**PE O-18:0_16:1**

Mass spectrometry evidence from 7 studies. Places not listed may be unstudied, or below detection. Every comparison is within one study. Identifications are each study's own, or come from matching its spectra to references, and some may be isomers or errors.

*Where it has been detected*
• tongue (Homo sapiens) [1 study]
• MCF-7 cells (Homo sapiens) [1 study]
• T-47D cells (Homo sapiens) [1 study]
• A549 cells (Homo sapiens) [1 study]
• bone marrow-derived macrophages (Mus musculus) [1 study]
• liver (Mus musculus) [1 study]
• spleen (Myotis lucifugus) [1 study]
• spleen (Myotis lucifugus with Pseudogymnoascus destructans) [1 study]
• white adipose tissue (Myotis lucifugus) [1 study]

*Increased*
• TLR2 ligand (48 h) vs untreated [bone marrow-derived macrophages from male C57BL/6J mice]: 4.1x (n=4)
• TLR4 ligand (48 h) vs untreated [bone marrow-derived macrophages from male C57BL/6J mice]: 2.1x (n=4)
• TLR7 ligand (48 h) vs untreated [bone marrow-derived macrophages from male C57BL/6J mice]: 9x (n=4)
• TLR9 ligand (48 h) vs untreated [bone marrow-derived macrophages from male C57BL/6J mice]: 9.5x (n=4); this study has 3 more such comparisons
• TLR2 ligand (24 h) vs untreated [bone marrow-derived macrophages differentiated in culture from C57BL/6J mice]: 1.8x (n=4)
• TLR7 ligand (24 h) vs untreated [bone marrow-derived macrophages differentiated in culture from C57BL/6J mice]: 2.3x (n=4)
• TLR9 ligand (24 h) vs untreated [bone marrow-derived macrophages differentiated in culture from C57BL/6J mice]: 2.1x (n=4)
• TLR2 ligand (48 h) vs untreated [bone marrow-derived macrophages differentiated in culture from C57BL/6J mice]: 4.3x (n=4); this study has 3 more such comparisons
• TLR2 ligand (48 h) vs untreated, wild type [bone marrow-derived macrophages from C57BL/6J mice]: 4.2x (n=4)
• TLR4 ligand (48 h) vs untreated, wild type [bone marrow-derived macrophages from C57BL/6J mice]: 2.1x (n=4)
• TLR2 ligand (48 h) vs untreated, TRIF knockout [bone marrow-derived macrophages from C57BL/6J mice]: 3.7x (n=4)
• TLR3 ligand (48 h) vs untreated, TRIF knockout [bone marrow-derived macrophages from C57BL/6J mice]: 2.4x (n=4)
• TLR4 ligand (48 h) vs untreated, TRIF knockout [bone marrow-derived macrophages from C57BL/6J mice]: 3.2x (n=3)
• TLR2 ligand (48 h) vs untreated [bone marrow-derived macrophages from C57BL/6J mice]: 3.7x (n=4)
• TLR4 ligand (48 h) vs untreated [bone marrow-derived macrophages from C57BL/6J mice]: 2.5x (n=4)
• TLR7 ligand (48 h) vs untreated [bone marrow-derived macrophages from C57BL/6J mice]: 5.4x (n=4)
• TLR9 ligand (48 h) vs untreated [bone marrow-derived macrophages from C57BL/6J mice]: 4.6x (n=4)
• TLR4 ligand (48 h) vs untreated, in MyD88 knockout [bone marrow-derived macrophages from C57BL/6J mice]: 1.7x (n=4)
• TLR4 ligand vs untreated [bone marrow-derived macrophages from C57BL/6J mice, wild-type]: 3.1x (n=4)
• TLR4 ligand plus interferon-gamma vs untreated [bone marrow-derived macrophages from C57BL/6J mice, wild-type]: 2.6x (n=4)
• interferon-gamma vs untreated, in IFNAR knockout cells [bone marrow-derived macrophages from C57BL/6J mice, IFNAR knockout]: 2.3x (n=4)
• TLR4 ligand vs untreated, in IFNAR knockout cells [bone marrow-derived macrophages from C57BL/6J mice, IFNAR knockout]: 3x (n=4)
• TLR4 ligand plus interferon-gamma vs untreated, in IFNAR knockout cells [bone marrow-derived macrophages from C57BL/6J mice, IFNAR knockout]: 3.3x (n=4)

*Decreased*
• giredestrant (7 days) vs DMSO [human MCF-7 breast cancer cells]: 1.6x (n=4)
• giredestrant plus palbociclib (7 days) vs DMSO [human MCF-7 breast cancer cells]: 2.1x (n=4)